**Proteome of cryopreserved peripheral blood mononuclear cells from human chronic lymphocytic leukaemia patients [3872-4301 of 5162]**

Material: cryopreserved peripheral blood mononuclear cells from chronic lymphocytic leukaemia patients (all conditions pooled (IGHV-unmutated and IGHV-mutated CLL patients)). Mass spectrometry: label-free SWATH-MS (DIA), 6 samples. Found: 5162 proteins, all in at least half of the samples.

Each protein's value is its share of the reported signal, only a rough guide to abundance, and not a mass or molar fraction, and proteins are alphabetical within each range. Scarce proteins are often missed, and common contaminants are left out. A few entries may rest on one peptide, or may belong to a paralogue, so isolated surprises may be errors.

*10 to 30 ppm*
symbol	protein_name
AAK1	AP2-associated protein kinase 1
AASDHPPT	L-aminoadipate-semialdehyde dehydrogenase-phosphopantetheinyl transferase
ABCC1	Multidrug resistance-associated protein 1
ACAD10	Acyl-CoA dehydrogenase family member 10
ACP6	Lysophosphatidic acid phosphatase type 6
ACTR10	Actin-related protein 10
ACYP2	Acylphosphatase-2
ADAT3	Probable inactive tRNA-specific adenosine deaminase-like protein 3
AGFG1	Arf-GAP domain and FG repeat-containing protein 1
AGPAT1	1-acyl-sn-glycerol-3-phosphate acyltransferase alpha
AKAP9	A-kinase anchor protein 9
AKT1	RAC-alpha serine/threonine-protein kinase
AKT2	RAC-beta serine/threonine-protein kinase
ALCAM	CD166 antigen
ALDH3B1	Aldehyde dehydrogenase family 3 member B1
ALG12	Dol-P-Man:Man(7)GlcNAc(2)-PP-Dol alpha-1,6-mannosyltransferase
ALG9	Alpha-1,2-mannosyltransferase ALG9
ANAPC5	Anaphase-promoting complex subunit 5
ANKMY2	Ankyrin repeat and MYND domain-containing protein 2
APOL2	Apolipoprotein L2
APOL3	Apolipoprotein L3
ARHGAP18	Rho GTPase-activating protein 18
ARHGAP27	Rho GTPase-activating protein 27
ARMH3	Armadillo-like helical domain-containing protein 3
ATAD2B	ATPase family AAA domain-containing protein 2B
ATG4B	Cysteine protease ATG4B
ATG4C	Cysteine protease ATG4C
ATG7	Ubiquitin-like modifier-activating enzyme ATG7
ATP11C	Phospholipid-transporting ATPase IG
ATXN3	Ataxin-3
AVL9	Late secretory pathway protein AVL9 homolog
BANP	Protein BANP
BCAT1	Branched-chain-amino-acid aminotransferase, cytosolic
BCL2L11	Bcl-2-like protein 11
BICD2	Protein bicaudal D homolog 2
BLOC1S2	Biogenesis of lysosome-related organelles complex 1 subunit 2
BPHL	Serine hydrolase BPHL
BSDC1	BSD domain-containing protein 1
C4A	Complement C4-A
CAMK1D	Calcium/calmodulin-dependent protein kinase type 1D
CAVIN2	Caveolae-associated protein 2
CCDC69	Coiled-coil domain-containing protein 69
CCDC86	Coiled-coil domain-containing protein 86
CCDC9	Coiled-coil domain-containing protein 9
CCNH	Cyclin-H
CD180	CD180 antigen
CD40	Tumor necrosis factor receptor superfamily member 5
CD58	Lymphocyte function-associated antigen 3
CD63	CD63 antigen
CD72	B-cell differentiation antigen CD72
CD79A	B-cell antigen receptor complex-associated protein alpha chain
CD84	SLAM family member 5
CD8A	T-cell surface glycoprotein CD8 alpha chain
CDC27	Cell division cycle protein 27 homolog
CDC42BPB	Serine/threonine-protein kinase MRCK beta
CDK13	Cyclin-dependent kinase 13
CDK4	Cyclin-dependent kinase 4
CDK9	Cyclin-dependent kinase 9
CDKAL1	Threonylcarbamoyladenosine tRNA methylthiotransferase
CDYL	Chromodomain Y-like protein
CENPC	Centromere protein C
CEP41	Centrosomal protein of 41 kDa
CETN3	Centrin-3
CHCHD1	Small ribosomal subunit protein mS37
CHCHD4	Mitochondrial intermembrane space import and assembly protein 40
CHD8	Chromodomain-helicase-DNA-binding protein 8
CHMP3	Charged multivesicular body protein 3
CIAO1	Probable cytosolic iron-sulfur protein assembly protein CIAO1
CIB1	Calcium and integrin-binding protein 1
CLNK	Cytokine-dependent hematopoietic cell linker
CLPTM1L	Lipid scramblase CLPTM1L
CMC4	Cx9C motif-containing protein 4
CNPY4	Protein canopy homolog 4
COA1	Cytochrome c oxidase assembly factor 1 homolog
COG5	Conserved oligomeric Golgi complex subunit 5
COG7	Conserved oligomeric Golgi complex subunit 7
COMMD2	COMM domain-containing protein 2
COMMD5	COMM domain-containing protein 5
COMTD1	Catechol O-methyltransferase domain-containing protein 1
COPS7A	COP9 signalosome complex subunit 7a
COX5A	Cytochrome c oxidase subunit 5A, mitochondrial
CPQ	Carboxypeptidase Q
CTSG	Cathepsin G
CWC15	Spliceosome-associated protein CWC15 homolog
CWC22	Pre-mRNA-splicing factor CWC22 homolog
CWF19L2	CWF19-like protein 2
CXCR4	C-X-C chemokine receptor type 4
CXXC5	CXXC-type zinc finger protein 5
CYB561A3	Lysosomal membrane ascorbate-dependent ferrireductase CYB561A3
CYLD	Ubiquitin carboxyl-terminal hydrolase CYLD
DAPP1	Dual adapter for phosphotyrosine and 3-phosphotyrosine and 3-phosphoinositide
DCAF8	DDB1- and CUL4-associated factor 8
DCAKD	Dephospho-CoA kinase domain-containing protein
DCP2	m7GpppN-mRNA hydrolase
DCTD	Deoxycytidylate deaminase
DCTN5	Dynactin subunit 5
DDB2	DNA damage-binding protein 2
DDHD1	Phospholipase DDHD1
DDX24	ATP-dependent RNA helicase DDX24
DEGS1	Sphingolipid delta(4)-desaturase DES1
DGCR8	Microprocessor complex subunit DGCR8
DGKG	Diacylglycerol kinase gamma
DHX36	ATP-dependent DNA/RNA helicase DHX36
ECHDC3	Enoyl-CoA hydratase domain-containing protein 3, mitochondrial
ECSIT	Evolutionarily conserved signaling intermediate in Toll pathway, mitochondrial
EHMT2	Histone-lysine N-methyltransferase EHMT2
ELP5	Elongator complex protein 5
EMC10	ER membrane protein complex subunit 10
ENDOG	Endonuclease G, mitochondrial
ENY2	Transcription and mRNA export factor ENY2
EP300	Histone acetyltransferase p300
EPC1	Enhancer of polycomb homolog 1
ERAL1	GTPase Era, mitochondrial
ERC1	ELKS/Rab6-interacting/CAST family member 1
ERCC4	DNA repair endonuclease XPF
ERF	ETS domain-containing transcription factor ERF
ERG28	Ergosterol biosynthetic protein 28 homolog
ERLEC1	Endoplasmic reticulum lectin 1
ERMP1	Endoplasmic reticulum metallopeptidase 1
EVC2	Limbin
EXOC5	Exocyst complex component 5
EXOSC1	Exosome complex component CSL4
FAHD1	Oxaloacetate tautomerase FAHD1, mitochondrial
FBP2	Fructose-1,6-bisphosphatase isozyme 2
FBXL17	F-box/LRR-repeat protein 17
FBXL20	F-box/LRR-repeat protein 20
FBXO28	F-box only protein 28
FBXO3	F-box only protein 3
FCER2	Low affinity immunoglobulin epsilon Fc receptor
FHIT	Bis(5'-adenosyl)-triphosphatase
FHL1	Four and a half LIM domains protein 1
FHOD1	FH1/FH2 domain-containing protein 1
FKBP2	Peptidyl-prolyl cis-trans isomerase FKBP2
FMO4	Dimethylaniline monooxygenase [N-oxide-forming] 4
FUCA1	Tissue alpha-L-fucosidase
FYCO1	FYVE and coiled-coil domain-containing protein 1
GATC	Glutamyl-tRNA(Gln) amidotransferase subunit C, mitochondrial
GBP4	Guanylate-binding protein 4
GCC1	GRIP and coiled-coil domain-containing protein 1
GET4	Golgi to ER traffic protein 4 homolog
GGACT	Gamma-glutamylaminecyclotransferase
GGH	Gamma-glutamyl hydrolase
GIMAP2	GTPase IMAP family member 2
GLA	Alpha-galactosidase A
GNG10	Guanine nucleotide-binding protein G(I)/G(S)/G(O) subunit gamma-10
GNG2	Guanine nucleotide-binding protein G(I)/G(S)/G(O) subunit gamma-2
GNPNAT1	Glucosamine 6-phosphate N-acetyltransferase
GOLIM4	Golgi integral membrane protein 4
GPATCH1	G patch domain-containing protein 1
GPD1L	Glycerol-3-phosphate dehydrogenase 1-like protein
GRK3	G protein-coupled receptor kinase 3
GRK6	G protein-coupled receptor kinase 6
GSKIP	GSK3B-interacting protein
GSTM2	Glutathione S-transferase Mu 2
GUK1	Guanylate kinase
HAAO	3-hydroxyanthranilate 3,4-dioxygenase
HBA1	Hemoglobin subunit alpha
HDAC9	Histone deacetylase 9
HIP1R	Huntingtin-interacting protein 1-related protein
HIVEP1	Zinc finger protein 40
HLA-C	HLA class I histocompatibility antigen, C alpha chain
HS2ST1	Heparan sulfate 2-O-sulfotransferase 1
HSF1	Heat shock factor protein 1
HTATIP2	Protein HTATIP2
HYCC1	Hyccin
IKZF1	DNA-binding protein Ikaros
ING1	Inhibitor of growth protein 1
ING3	Inhibitor of growth protein 3
INPP4A	Inositol polyphosphate-4-phosphatase type I A
INTS14	Integrator complex subunit 14
IREB2	Iron-responsive element-binding protein 2
IRF2	Interferon regulatory factor 2
ISG15	Ubiquitin-like protein ISG15
ISYNA1	Inositol-3-phosphate synthase 1
JAK2	Tyrosine-protein kinase JAK2
JPT1	Jupiter microtubule associated homolog 1
KAT6A	Histone acetyltransferase KAT6A
KCMF1	E3 ubiquitin-protein ligase KCMF1
KDM2B	Lysine-specific demethylase 2B
KDM8	Bifunctional peptidase and arginyl-hydroxylase JMJD5
KIAA1191	Putative monooxygenase p33MONOX
KIAA2013	Uncharacterized protein KIAA2013
KTI12	Protein KTI12 homolog
KXD1	KxDL motif-containing protein 1
LENG8	Leukocyte receptor cluster member 8
LIG4	DNA ligase 4
LIMK1	LIM domain kinase 1
LIPA	Lysosomal acid lipase/cholesteryl ester hydrolase
LIPT2	Octanoyl-[acyl-carrier-protein]:protein N-octanoyltransferase LIPT2, mitochondrial
LITAF	Lipopolysaccharide-induced tumor necrosis factor-alpha factor
LPCAT4	Lysophospholipid acyltransferase LPCAT4
LRRK1	Leucine-rich repeat serine/threonine-protein kinase 1
LSM14A	Protein LSM14 homolog A
LSM6	U6 snRNA-associated Sm-like protein LSm6
LUC7L	Putative RNA-binding protein Luc7-like 1
MAD2L1BP	MAD2L1-binding protein
MADD	MAP kinase-activating death domain protein
MAEA	E3 ubiquitin-protein transferase MAEA
MAGED2	Melanoma-associated antigen D2
MALT1	Mucosa-associated lymphoid tissue lymphoma translocation protein 1
MAP3K7	Mitogen-activated protein kinase kinase kinase 7
MAP7D1	MAP7 domain-containing protein 1
MAPDA	N6-Methyl-AMP deaminase
MARS2	Methionine--tRNA ligase, mitochondrial
MAST3	Microtubule-associated serine/threonine-protein kinase 3
MBLAC2	Acyl-coenzyme A thioesterase MBLAC2
MDP1	Magnesium-dependent phosphatase 1
MED27	Mediator of RNA polymerase II transcription subunit 27
MGLL	Monoglyceride lipase
MICU1	Calcium uptake protein 1, mitochondrial
MIER1	Mesoderm induction early response protein 1
MORF4L1	Mortality factor 4-like protein 1
MRPL1	Large ribosomal subunit protein uL1m
MRPL16	Large ribosomal subunit protein uL16m
MRPL2	Large ribosomal subunit protein uL2m
MRPL22	Large ribosomal subunit protein uL22m
MRPL38	Large ribosomal subunit protein mL38
MRPL42	Large ribosomal subunit protein mL42
MRPL43	Large ribosomal subunit protein mL43
MRPL55	Large ribosomal subunit protein mL55
MRPS16	Small ribosomal subunit protein bS16m
MRPS17	Small ribosomal subunit protein uS17m
MRPS31	Small ribosomal subunit protein mS31
MRPS35	Small ribosomal subunit protein mS35
MT-ND2	NADH-ubiquinone oxidoreductase chain 2
MTMR1	Phosphatidylinositol-3-phosphate phosphatase MTMR1
MTR	Methionine synthase
MYOF	Myoferlin
NAA20	N-alpha-acetyltransferase 20
NAA80	N-alpha-acetyltransferase 80
NAGA	Alpha-N-acetylgalactosaminidase
NDUFAF4	NADH dehydrogenase [ubiquinone] 1 alpha subcomplex assembly factor 4
NDUFB4	NADH dehydrogenase [ubiquinone] 1 beta subcomplex subunit 4
NEDD8	Ubiquitin-like protein NEDD8
NEMF	Ribosome quality control complex subunit NEMF
NHLRC2	NHL repeat-containing protein 2
NIBAN1	Protein Niban 1
NKAP	NF-kappa-B-activating protein
NMD3	60S ribosomal export protein NMD3
NME7	Nucleoside diphosphate kinase homolog 7
NOB1	RNA-binding protein NOB1
NOC3L	Nucleolar complex protein 3 homolog
NOL10	Nucleolar protein 10
NOP14	Nucleolar protein 14
NPM3	Nucleoplasmin-3
NQO1	NAD(P)H dehydrogenase [quinone] 1
NQO2	Ribosyldihydronicotinamide dehydrogenase [quinone]
NRM	Nurim
NSRP1	Nuclear speckle splicing regulatory protein 1
NVL	Nuclear valosin-containing protein-like
OAS1	2'-5'-oligoadenylate synthase 1
ODR4	Protein odr-4 homolog
OMA1	Metalloendopeptidase OMA1, mitochondrial
ORC3	Origin recognition complex subunit 3
ORC5	Origin recognition complex subunit 5
OSGEPL1	tRNA N6-adenosine threonylcarbamoyltransferase, mitochondrial
PAM16	Mitochondrial import inner membrane translocase subunit TIM16
PARVB	Beta-parvin
PASK	PAS domain-containing serine/threonine-protein kinase
PAXX	Protein PAXX
PELO	Protein pelota homolog
PEX19	Peroxisomal biogenesis factor 19
PHACTR4	Phosphatase and actin regulator 4
PHAF1	Phagosome assembly factor 1
PHF10	PHD finger protein 10
PHF6	PHD finger protein 6
PIH1D1	PIH1 domain-containing protein 1
PITPNM2	Membrane-associated phosphatidylinositol transfer protein 2
PLD3	5'-3' exonuclease PLD3
PLXNB2	Plexin-B2
PMS2	Mismatch repair endonuclease PMS2
POC5	Centrosomal protein POC5
POLR3F	DNA-directed RNA polymerase III subunit RPC6
POP1	Ribonucleases P/MRP protein subunit POP1
PPBP	Platelet basic protein
PPIL4	Peptidyl-prolyl cis-trans isomerase-like 4
PPM1B	Protein phosphatase 1B
PPP2R5E	Serine/threonine-protein phosphatase 2A 56 kDa regulatory subunit epsilon isoform
PRKACA	cAMP-dependent protein kinase catalytic subunit alpha
PRORP	Mitochondrial ribonuclease P catalytic subunit
PRPS1	Ribose-phosphate pyrophosphokinase 1
PSMB7	Proteasome subunit beta type-7
PSMG3	Proteasome assembly chaperone 3
PSMG4	Proteasome assembly chaperone 4
PTGR2	Prostaglandin reductase 2
PTK2	Focal adhesion kinase 1
PTPMT1	Phosphatidylglycerophosphatase and protein-tyrosine phosphatase 1
PUM2	Pumilio homolog 2
PUS7	Pseudouridylate synthase 7 homolog
RAB37	Ras-related protein Rab-37
RALGAPA2	Ral GTPase-activating protein subunit alpha-2
RAMAC	RNA guanine-N7 methyltransferase activating subunit
RBL2	Retinoblastoma-like protein 2
RCC1L	RCC1-like G exchanging factor-like protein
RER1	Protein RER1
RESF1	Retroelement silencing factor 1
RETN	Resistin
RETREG3	Reticulophagy regulator 3
RIF1	Telomere-associated protein RIF1
RIPK3	Receptor-interacting serine/threonine-protein kinase 3
RMC1	Regulator of MON1-CCZ1 complex
RNF25	E3 ubiquitin-protein ligase RNF25
RPL37A	Large ribosomal subunit protein eL43
RPP25	Ribonuclease P protein subunit p25
RPS29	Small ribosomal subunit protein uS14
RPS6KA4	Ribosomal protein S6 kinase alpha-4
RRAS	Ras-related protein R-Ras
RUBCNL	Protein associated with UVRAG as autophagy enhancer
RUNX1	Runt-related transcription factor 1
RWDD4	RWD domain-containing protein 4
RXRA	Retinoic acid receptor RXR-alpha
S100A4	Protein S100-A4
SAAL1	Protein SAAL1
SAMD9L	Sterile alpha motif domain-containing protein 9-like
SAR1B	Small COPII coat GTPase SAR1B
SBF1	Myotubularin-related protein 5
SCAI	Protein SCAI
SDE2	Splicing regulator SDE2
SEC14L1	SEC14-like protein 1
SELENOS	Selenoprotein S
SENP1	Sentrin-specific protease 1
SEPTIN10	Septin-10
SERPINA1	Alpha-1-antitrypsin
SESN3	Sestrin-3
SETD2	Histone-lysine N-methyltransferase SETD2
SH2B1	SH2B adapter protein 1
SIDT2	SID1 transmembrane family member 2
SIGLEC10	Sialic acid-binding Ig-like lectin 10
SIMC1	SUMO-interacting motif-containing protein 1
SLC2A3	Solute carrier family 2, facilitated glucose transporter member 3
SLC37A4	Glucose-6-phosphate exchanger SLC37A4
SLC4A2	Anion exchange protein 2
SLC9A7	Sodium/hydrogen exchanger 7
SMAP	Small acidic protein
SMG1	Serine/threonine-protein kinase SMG1
SMIM20	Small integral membrane protein 20
SMPD2	Sphingomyelin phosphodiesterase 2
SMUG1	Single-strand selective monofunctional uracil DNA glycosylase
SNIP1	Smad nuclear-interacting protein 1
SNRPB2	U2 small nuclear ribonucleoprotein B''
SNX29	Sorting nexin-29
SPCS1	Signal peptidase complex subunit 1
SPG11	Spatacsin
SS18	Protein SSXT
STING1	Stimulator of interferon genes protein
STN1	CST complex subunit STN1
SUMO1	Small ubiquitin-related modifier 1
SZRD1	SUZ RNA-binding domain-containing
TACC3	Transforming acidic coiled-coil-containing protein 3
TAF15	TATA-binding protein-associated factor 2N
TANGO2	Transport and Golgi organization protein 2 homolog
TAPT1	Transmembrane anterior posterior transformation protein 1 homolog
TARS3	Threonine--tRNA ligase 2, cytoplasmic
TBCE	Tubulin-specific chaperone E
TBPL1	TATA box-binding protein-like 1
TCF4	Transcription factor 4
TENT2	Poly(A) RNA polymerase GLD2
TENT4B	Terminal nucleotidyltransferase 4B
TGFB1	Transforming growth factor beta-1 proprotein
TGOLN2	Trans-Golgi network integral membrane protein 2
TJP2	Tight junction protein 2
TM9SF1	Transmembrane 9 superfamily member 1
TMCC3	Transmembrane and coiled-coil domain protein 3
TMEM120A	Transmembrane protein 120A
TMEM128	Transmembrane protein 128
TMEM223	Transmembrane protein 223
TMEM230	Transmembrane protein 230
TMEM256	Transmembrane protein 256
TMEM259	Membralin
TMEM35B	Transmembrane protein 35B
TMEM63A	Mechanosensitive cation channel TMEM63A
TMEM68	DGAT1/2-independent enzyme synthesizing storage lipids
TNFAIP2	Tumor necrosis factor alpha-induced protein 2
TNFRSF10A	Tumor necrosis factor receptor superfamily member 10A
TNFRSF13C	Tumor necrosis factor receptor superfamily member 13C
TNIP1	TNFAIP3-interacting protein 1
TOX4	TOX high mobility group box family member 4
TPP1	Tripeptidyl-peptidase 1
TRAPPC11	Trafficking protein particle complex subunit 11
TRAPPC12	Trafficking protein particle complex subunit 12
TRIM11	E3 ubiquitin-protein ligase TRIM11
TRIP4	Activating signal cointegrator 1
TRMT11	tRNA (guanine(10)-N(2))-methyltransferase TRMT11
TRNAU1AP	tRNA selenocysteine 1-associated protein 1
TSC2	Tuberin
TTC1	Tetratricopeptide repeat protein 1
TTC38	Tetratricopeptide repeat protein 38
TTC9	Tetratricopeptide repeat protein 9A
TUBA8	Tubulin alpha-8 chain
TUBB	Tubulin beta chain
TUBGCP6	Gamma-tubulin complex component 6
TXLNG	Gamma-taxilin
TXN2	Thioredoxin, mitochondrial
TXNL4B	Thioredoxin-like protein 4B
UBE2G2	Ubiquitin-conjugating enzyme E2 G2
UBE4B	Ubiquitin conjugation factor E4 B
UBQLN1	Ubiquilin-1
UCK1	Uridine-cytidine kinase 1
UNK	RING finger protein unkempt homolog
UQCRQ	Cytochrome b-c1 complex subunit 8
USP19	Ubiquitin carboxyl-terminal hydrolase 19
USP28	Ubiquitin carboxyl-terminal hydrolase 28
UTP6	U3 small nucleolar RNA-associated protein 6 homolog
VMA21	Vacuolar ATPase assembly integral membrane protein VMA21
VPS25	Vacuolar protein-sorting-associated protein 25
VPS72	Vacuolar protein sorting-associated protein 72 homolog
WAPL	Wings apart-like protein homolog
WDR13	WD repeat-containing protein 13
WDR4	tRNA (guanine-N(7)-)-methyltransferase non-catalytic subunit WDR4
WDR45	WD repeat domain phosphoinositide-interacting protein 4
WDR7	WD repeat-containing protein 7
WDR74	WD repeat-containing protein 74
WDR89	WD repeat-containing protein 89
WEE1	Wee1-like protein kinase
XPO6	Exportin-6
YBX3	Y-box-binding protein 3
YIPF3	Protein YIPF3
YPEL5	Protein yippee-like 5
YRDC	Threonylcarbamoyl-AMP synthase
YY1	Transcriptional repressor protein YY1
ZC3H15	Zinc finger CCCH domain-containing protein 15
ZCRB1	Zinc finger CCHC-type and RNA-binding motif-containing protein 1
ZER1	Protein zer-1 homolog
ZFYVE1	Zinc finger FYVE domain-containing protein 1
ZFYVE26	Zinc finger FYVE domain-containing protein 26
ZMIZ2	Zinc finger MIZ domain-containing protein 2
ZMYND11	Zinc finger MYND domain-containing protein 11
ZNF143	Zinc finger protein 143
ZNF346	Zinc finger protein 346
ZNF592	Zinc finger protein 592